# Nup214 (Nuclear pore complex protein Nup214) in Drosophila melanogaster [Q9W1X4]

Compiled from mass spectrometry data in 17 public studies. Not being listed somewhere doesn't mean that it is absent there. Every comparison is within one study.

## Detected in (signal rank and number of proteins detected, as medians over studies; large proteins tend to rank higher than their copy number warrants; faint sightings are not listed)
- S2R+ cells: #750 of 4200 (1 study)
- preblastoderm embryo extract: #620 of 2500 (1 study)
- testis: #1300 of 5700 (1 study)
- embryo: #730 of 1600 (1 study)
- midgut: #1600 of 2400 (1 study)
- prepupa: #2800 of 6900 (1 study)
- head: #2700 of 5800 (2 studies, 2100 to 3400)
- larva: #2700 of 5000 (1 study)

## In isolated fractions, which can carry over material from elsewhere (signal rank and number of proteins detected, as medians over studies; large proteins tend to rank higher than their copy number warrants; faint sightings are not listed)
- embryo, nuclear matrix: #160 of 1300 (1 study)
- embryo, nucleus: #460 of 3600 (1 study)
- S2 cells, lipid droplets: #850 of 4100 (1 study)
- Kc167 cells, nucleus: #880 of 3600 (1 study)
- L2-4 cells, soluble nuclear extract: #960 of 3800 (1 study)
- L2-4 cells, chromatin: #1000 of 3400 (1 study)

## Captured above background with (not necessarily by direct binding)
- cytosolic V5-TurboID vs lacZ without TurboID, in NeutrAvidin pull-downs of biotinylated proteins from fat body of Drosophila melanogaster larvae 6 h after wing imaginal disc ablation: quantified only in cytosolic V5-TurboID (n=3)
- cytosolic V5-TurboID vs lacZ without TurboID, in NeutrAvidin pull-downs of biotinylated proteins from fat body of Drosophila melanogaster larvae 0 h after wing imaginal disc ablation: 35× (n=3)
- cytosolic V5-TurboID vs lacZ without TurboID, in NeutrAvidin pull-downs of biotinylated proteins from fat body of non-ablated Drosophila melanogaster larvae, sampled at the 0 h time point: quantified only in cytosolic V5-TurboID (n=3)
- Stwl antibody pull-down vs rabbit IgG control pull-down, in anti-Stwl immunoprecipitates from Drosophila Kc167 cells: 71× (n=3)
- dSTING-MiniTurbo pull-down vs EGFP control, in streptavidin pull-downs of biotinylated proteins from Drosophila S2 cells: 5× (n=6)
- Cmb:GFP with GFP nanobody-TurboID vs flies without Cmb:GFP, in streptavidin pull-downs from testes lysates of Drosophila expressing GFP nanobody-TurboID: 2.2× (n=3)